# EMB1067 (2'-phosphotransferase) in Arabidopsis thaliana [F4IW51]

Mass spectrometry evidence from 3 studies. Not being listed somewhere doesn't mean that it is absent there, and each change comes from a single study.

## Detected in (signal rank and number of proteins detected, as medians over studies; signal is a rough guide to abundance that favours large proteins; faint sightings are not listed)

seedling [rank 3000 of 6800 (1 study)]
seed [rank 4100 of 7800 (1 study)]
whole plant [rank 5600 of 10000 (1 study)]